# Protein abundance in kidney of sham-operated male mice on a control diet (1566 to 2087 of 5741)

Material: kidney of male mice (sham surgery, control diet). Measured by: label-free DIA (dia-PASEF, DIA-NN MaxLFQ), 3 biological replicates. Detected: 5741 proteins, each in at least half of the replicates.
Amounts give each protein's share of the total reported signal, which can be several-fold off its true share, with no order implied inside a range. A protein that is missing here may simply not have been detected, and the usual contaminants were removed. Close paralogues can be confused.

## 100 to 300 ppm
Abcc2 [Q8VI47]
Abce1 [P61222]
Acp6 [Q8BP40]
Anxa3 [O35639]
Ap1g1 [P22892]
Ap1m1 [P35585]
Ap2a1 [P17426]
Arpc5 [Q9CPW4]
Atxn10 [P28658]
B2m [P01887]
Cd151 [O35566]
Cd38 [P56528]
Clcnkb [Q9WUB6]
Clic4 [Q9QYB1]
Cnbp [P53996]
Comtd1 [Q8BIG7]
Cryab [P23927]
Cul2 [Q9D4H8]
Ddx6 [P54823]
Dhfr [P00375]
Dnase1 [P49183]
Dpm1 [O70152]
Ebp [P70245]
Echdc1 [Q9D9V3]
Eif3d [O70194]
Eif3h [Q91WK2]
Emc4 [Q9CZX9]
Eml2 [Q7TNG5]
Eprs1 [Q8CGC7]
Erh [P84089]
Exoc4 [O35382]
Fcgrt [Q61559]
Fmr1 [P35922]
Fxn [O35943]
Galc [P54818]
Gars1 [Q9CZD3]
Gart [Q64737]
Gbe1 [Q9D6Y9]
Gcn1 [E9PVA8]
Gipc2 [Q9Z2H7]
Glb1 [P23780]
Glod5 [Q9D8I3]
Hdac6 [Q9Z2V5]
Hmox2 [O70252]
Htatip2 [Q9Z2G9]
Ilf2 [Q9CXY6]
Ilf3 [Q9Z1X4]
Itih2 [Q61703]
Lars2 [Q8VDC0]
Lclat1 [Q3UN02]
Llgl2 [Q3TJ91]
Maip1 [Q8BHE8]
Mapk1 [P63085]
Mapk3 [Q63844]
Mcts1 [Q9DB27]
Mdp1 [Q9D967]
Mob4 [Q6PEB6]
Mri1 [Q9CQT1]
Mrpl22 [Q8BU88]
Mrpl28 [Q9D1B9]
Mrpl37 [Q921S7]
Mrpl39 [Q9JKF7]
Mrpl46 [Q9EQI8]
Mrrf [Q9D6S7]
Myl1 [P05977]
Myo18a [Q9JMH9]
Naa15 [Q80UM3]
Nckap1 [P28660]
Nedd4 [P46935]
Nedd8 [P29595]
Nop56 [Q9D6Z1]
Ntn4 [Q9JI33]
Nudt14 [Q9D142]
Paip1 [Q8VE62]
Pak1 [O88643]
Palld [Q9ET54]
Pard6b [Q9JK83]
Pex14 [Q9R0A0]
Pex5 [O09012]
Pfkl [P12382]
Pfn2 [Q9JJV2]
Pgm2 [Q7TSV4]
Pgm3 [Q9CYR6]
Pitpnb [P53811]
Pitpnc1 [Q8K4R4]
Plpp3 [Q99JY8]
Ppil1 [Q9D0W5]
Ppp1r7 [Q3UM45]
Prkag1 [O54950]
Prodh2 [Q8VCZ9]
Prpf8 [Q99PV0]
Psmc6 [P62334]
Psmd7 [P26516]
Psme2 [P97372]
Pygl [Q9ET01]
Rcc1 [Q8VE37]
Retsat [Q64FW2]
Rhot1 [Q8BG51]
Rpl24 [Q8BP67]
Rpl37a [P61514]
Rras [P10833]
Ruvbl2 [Q9WTM5]
S100a9 [P31725]
Samd9l [Q69Z37]
Septin7 [O55131]
Sf3b5 [Q923D4]
Slc25a22 [Q9D6M3]
Slc25a45 [Q8CFJ7]
Smarcc2 [Q6PDG5]
Snrnp70 [Q62376]
Snu13 [Q9D0T1]
Snx5 [Q9D8U8]
Snx9 [Q91VH2]
Spryd4 [Q91WK1]
Stk24 [Q99KH8]
Stk39 [Q9Z1W9]
Strn4 [P58404]
Syap1 [Q9D5V6]
Syne1 [Q6ZWR6]
Tm9sf4 [Q8BH24]
Tmed2 [Q9R0Q3]
Tmem126a [Q9D8Y1]
Tmlhe [Q91ZE0]
Tmx2 [Q9D710]
Trappc5 [Q9CQA1]
U2af2 [P26369]
Uba5 [Q8VE47]
Upf1 [Q9EPU0]
Vac14 [Q80WQ2]
Wdr13 [Q91V09]
Zbtb20 [Q8K0L9]

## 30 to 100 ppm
Aarsd1 [Q3THG9]
Abcb10 [Q9JI39]
Abhd11 [Q8K4F5]
Acin1 [Q9JIX8]
Actr10 [Q9QZB7]
Adam10 [O35598]
Adrm1 [Q9JKV1]
Adsl [P54822]
Afdn [Q9QZQ1]
Afg3l1 [Q920A7]
Aimp1 [P31230]
Akap1 [O08715]
Alg2 [Q9DBE8]
Alg5 [Q9DB25]
Amdhd2 [Q8JZV7]
Anks4b [Q8K3X6]
Ano6 [Q6P9J9]
Apoh [Q01339]
App [P12023]
Appl2 [Q8K3G9]
Arfgef1 [G3X9K3]
Arglu1 [Q3UL36]
Arhgef7 [Q9ES28]
Arl6ip1 [Q9JKW0]
Atic [Q9CWJ9]
Atl3 [Q91YH5]
Atp4a [Q64436]
Atp6v0a1 [Q9Z1G4]
Atp6v0d2 [Q80SY3]
Aup1 [P70295]
Babam1 [Q3UI43]
Bag6 [Q9Z1R2]
Baiap2 [Q8BKX1]
Bcl2l13 [P59017]
Bclaf1 [Q8K019]
Bcs1l [Q9CZP5]
Bgn [P28653]
Bid [P70444]
Bles03 [Q8VD62]
Brcc3 [P46737]
Bst2 [Q8R2Q8]
Btd [Q8CIF4]
C2cd2l [Q80X80]
Ca15 [Q99N23]
Ca5b [Q9QZA0]
Cacybp [Q9CXW3]
Calu [O35887]
Casp3 [P70677]
Casp8 [O89110]
Casr [Q9QY96]
Cav1 [P49817]
Cavin2 [Q63918]
Ccar1 [Q8CH18]
Ccar2 [Q8VDP4]
Cd200 [O54901]
Cd2ap [Q9JLQ0]
Cd47 [Q61735]
Cdhr5 [Q8VHF2]
Cdipt [Q8VDP6]
Cers2 [Q924Z4]
Cgref1 [Q8R1U2]
Chd4 [Q6PDQ2]
Chil3 [O35744]
Chmp1a [Q921W0]
Chmp2a [Q9DB34]
Ciao1 [Q99KN2]
Clcnka [Q9WUB7]
Col4a2 [P08122]
Commd10 [Q8JZY2]
Copg2 [Q9QXK3]
Cops2 [P61202]
Cops5 [O35864]
Cops6 [O88545]
Cops8 [Q8VBV7]
Coq5 [Q9CXI0]
Coq7 [P97478]
Coq8a [Q60936]
Coro1a [O89053]
Coro7 [Q9D2V7]
Cox15 [Q8BJ03]
Cox7c [P17665]
Cpn1 [Q9JJN5]
Cpne1 [Q8C166]
Ctsl [P06797]
Cyp2a4 [P15392]
Dbnl [Q62418]
Dcaf8 [Q8N7N5]
Dcakd [Q8BHC4]
Dcps [Q9DAR7]
Dctn1 [O08788]
Ddx21 [Q9JIK5]
Dek [Q7TNV0]
Dennd10 [Q9D8N2]
Dhdh [Q9DBB8]
Dhodh [O35435]
Dhrs11 [Q3U0B3]
Dmxl2 [Q8BPN8]
Dnajb1 [Q9QYJ3]
Dnajc5 [P60904]
Dst [Q91ZU6]
Dtymk [P97930]
Dysf [Q9ESD7]
Eef1e1 [Q9D1M4]
Efhd2 [Q9D8Y0]
Eftud2 [O08810]
Egf [P01132]
Eif1/Eif1b [P48024]
Eif2a [Q8BJW6]
Eif2b5 [Q8CHW4]
Eif2s2 [Q99L45]
Eif4a3 [Q91VC3]
Eif4g2 [Q62448]
Eif5 [P59325]
Eif6 [O55135]
Emc3 [Q99KI3]
Endod1 [Q8C522]
Eng [Q63961]
Eps15l1 [Q60902]
Erlin1 [Q91X78]
Ermp1 [Q3UVK0]
Fam234a [Q8C0Z1]
Fam98b [Q80VD1]
Fbln5 [Q9WVH9]
Fbn1 [Q61554]
Fgf1 [P61148]
Fkbp1a [P26883]
Fmo4 [Q8VHG0]
Fn3krp [Q8K274]
Foxred1 [Q3TQB2]
Fscn1 [Q61553]
Fubp1 [Q91WJ8]
Fxr1 [Q61584]
G3bp2 [P97379]
G6pdx [Q00612]
Galnt11 [Q921L8]
Gar1 [Q9CY66]
Glrx [Q9QUH0]
Glrx2 [Q923X4]
Gltp [Q9JL62]
Glyctk [Q8QZY2]
Glyr1 [Q922P9]
Gmps [Q3THK7]
Gnai1 [B2RSH2]
Gns [Q8BFR4]
Gopc [Q8BH60]
Grb2 [Q60631]
Gspt1 [Q8R050]
Gtf2i [Q9ESZ8]
Gusb [P12265]
Hacd2 [Q9D3B1]
Hacl1 [Q9QXE0]
Hdgf [P51859]
Hdhd5 [Q91WM2]
Hexb [P20060]
Hgs [Q99LI8]
Hint2 [Q9D0S9]
Hint3 [Q9CPS6]
Hnmt [Q91VF2]
Hsdl1 [Q8BTX9]
Hsdl2 [Q2TPA8]
Hspa14 [Q99M31]
Htt [P42859]
Icam1 [P13597]
Igbp1 [Q61249]
Igkc [P01837]
Impa2 [Q91UZ5]
Impdh2 [P24547]
Ipo5 [Q8BKC5]
Ipo7 [Q9EPL8]
Irgm1 [Q60766]
Itgav [P43406]
Itgb5 [O70309]
Itih5 [Q8BJD1]
Ivns1abp [Q920Q8]
Iyd [Q9DCX8]
Kdsr [Q6GV12]
Khdrbs1 [Q60749]
Klc4 [Q9DBS5]
Kpna4/Kpna3 [O35343]
Kpna6 [O35345]
Kras [P32883]
Lad1 [P57016]
Lamp1 [P11438]
Lamp2 [P17047]
Ldah [Q8BVA5]
Lgals3 [P16110]
Lmf1 [Q3U3R4]
Lrrc47 [Q505F5]
Luc7l2 [Q7TNC4]
Lypla2 [Q9WTL7]
Lyrm4 [Q8K215]
M6pr [P24668]
Macf1 [Q9QXZ0]
Macrod1 [Q922B1]
Manf [Q9CXI5]
Map1lc3a [Q91VR7]
Map1s [Q8C052]
Map7 [O88735]
Mapt [P10637]
Mars1 [Q68FL6]
Mbd1 [Q9Z2E2]
Metap1 [Q8BP48]
Mfn2 [Q80U63]
Mien1 [Q9CQ86]
Miox [Q9QXN5]
Mmab [Q9D273]
Mogat1 [Q91ZV4]
Mrpl11 [Q9CQF0]
Mrpl15 [Q9CPR5]
Mrpl24 [Q9CQ06]
Mrpl27 [Q99N92]
Mrpl3 [Q99N95]
Mrpl47 [Q8K2Y7]
Mrps10 [Q80ZK0]
Mrps11 [Q9DCA2]
Mrps15 [Q9DC71]
Mrps22 [Q9CXW2]
Mrps23 [Q8VE22]
Mrps25 [Q9D125]
Mrps26 [Q80ZS3]
Mrps35 [Q8BJZ4]
Mrps9 [Q9D7N3]
Mta2 [Q9R190]
Mvd [Q99JF5]
Mvp [Q9EQK5]
Myef2 [Q8C854]
Myo1e [E9Q634]
Myof [Q69ZN7]
Myorg [Q69ZQ1]
Naa10 [Q9QY36]
Nae1 [Q8VBW6]
Naprt [Q8CC86]
Napsa [O09043]
Nat2 [P50295]
Nat8f5 [Q9QXS8]
Ndrg3 [Q9QYF9]
Ndufaf3 [Q9JKL4]
Necap2 [Q9D1J1]
Nme3 [Q9WV85]
Nmnat3 [Q99JR6]
Nmt1 [O70310]
Nop58 [Q6DFW4]
Nos3 [P70313]
Nsfl1c [Q9CZ44]
Nudt12 [Q9DCN1]
Nudt8 [Q9CR24]
Numa1 [E9Q7G0]
Odr4 [Q4PJX1]
Osbp [Q3B7Z2]
Osbpl8 [B9EJ86]
Oxsm [Q9D404]
Pak2 [Q8CIN4]
Pak4 [Q8BTW9]
Palm [Q9Z0P4]
Pals1 [Q9JLB2]
Pank1 [Q8K4K6]
Paqr9 [Q6TCG2]
Parp1 [P11103]
Parva [Q9EPC1]
Patj [Q63ZW7]
Pbld2 [Q9CXN7]
Pcyox1 [Q9CQF9]
Pdia5 [Q921X9]
Pds5a [Q6A026]
Pdxdc1 [Q99K01]
Pex6 [Q99LC9]
Pfdn1 [Q9CWM4]
Pfdn6 [Q03958]
Pgpep1 [Q9ESW8]
Phgdh [Q61753]
Phyhipl [Q8BGT8]
Plekha6 [Q7TQG1]
Plekha7 [Q3UIL6]
Plg [P20918]
Plod3 [Q9R0E1]
Plxnb2 [B2RXS4]
Pmm2 [Q9Z2M7]
Ppid [Q9CR16]
Ppm1a [P49443]
Ppm1k [Q8BXN7]
Ppp1cc [P63087]
Ppp1r21 [Q3TDD9]
Ppt1 [O88531]
Prcp [Q7TMR0]
Prkaa2 [Q8BRK8]
Psma4 [Q9R1P0]
Ptpa [P58389]
Ptpn11 [P35235]
Ptpn6 [P29351]
Pts [Q9R1Z7]
Puf60 [Q3UEB3]
Purb [O35295]
Pvalb [P32848]
Pyroxd2 [Q3U4I7]
Qrsl1 [Q9CZN8]
Rab11fip3 [Q8CHD8]
Rab22a [P35285]
Rab34 [Q64008]
Rab8a [P55258]
Rab9a [Q9R0M6]
Rad23b [P54728]
Raly [Q64012]
Rap1gds1 [E9Q912]
Rap2c [Q8BU31]
Rbp1 [Q00915]
Rpl21 [O09167]
Rpl36 [P47964]
Rpl39 [P62892]
Rps13 [P62301]
Rraga [Q80X95]
Rragc [Q99K70]
Rtn4 [Q99P72]
Rufy1 [Q8BIJ7]
Rufy3 [Q9D394]
Sae1 [Q9R1T2]
Scrib [Q80U72]
Scrn3 [Q3TMH2]
Scyl2 [Q8CFE4]
Sec62 [Q8BU14]
Sephs1 [Q8BH69]
Septin9 [Q80UG5]
Serpinb6 [Q60854]
Sf3a3 [Q9D554]
Sfxn5 [Q925N0]
Sgpp1 [Q9JI99]
Sgta [Q8BJU0]
Sh3gl2 [Q62420]
Sirt3 [Q8R104]
Sirt5 [Q8K2C6]
Slc12a6 [Q924N4]
Slc22a5 [Q9Z0E8]
Slc22a8 [O88909]
Slc25a35 [Q5SWT3]
Slc25a46 [Q9CQS4]
Slc25a51 [Q5HZI9]
Slc26a1 [P58735]
Slc5a12 [Q49B93]
Slc5a9 [Q8VDT1]
Slc8a1 [P70414]
Slc9a1 [Q61165]
Smc1a [Q9CU62]
Smpd4 [Q6ZPR5]
Sms [P97355]
Snap23 [O09044]
Snrpd1 [P62315]
Snx4 [Q91YJ2]
Sorbs2 [Q3UTJ2]
Spg7 [Q3ULF4]
Srp54 [P14576]
Srrt [Q99MR6]
Srsf9 [Q9D0B0]
Strn3 [Q9ERG2]
Svil [Q8K4L3]
Syne2 [Q6ZWQ0]
Taco1 [Q8K0Z7]
Tax1bp3 [Q9DBG9]
Tbrg4 [Q91YM4]
Tcerg1 [Q8CGF7]
Thop1 [Q8C1A5]
Timp3 [P39876]
Tjp1 [P39447]
Tm9sf3 [Q9ET30]
Tmco1 [Q921L3]
Tmem11 [Q8BK08]
Tmem126b [Q9D1R1]
Tmem223 [Q9CQE2]
Tmpo [Q61033]
Tns2 [Q8CGB6]
Tom1l2 [Q5SRX1]
Top2b [Q64511]
Tpd52l2 [Q9CYZ2]
Tpk1 [Q9R0M5]
Tpp2 [Q64514]
Treh [Q9JLT2]
Trim33 [Q99PP7]
Ttc39c [Q8VE09]
Ttc7b [E9Q6P5]
Ttll12 [Q3UDE2]
Tubb2b [Q9CWF2]
Txndc5 [Q91W90]
Uck1 [P52623]
Ufc1 [Q9CR09]
Ufm1 [P61961]
Umps [P13439]
Vmp1 [Q99KU0]
Vps29 [Q9QZ88]
Vps45 [P97390]
Xdh [Q00519]
Xpo1 [Q6P5F9]
Yipf5 [Q9EQQ2]
Zc3h14 [Q8BJ05]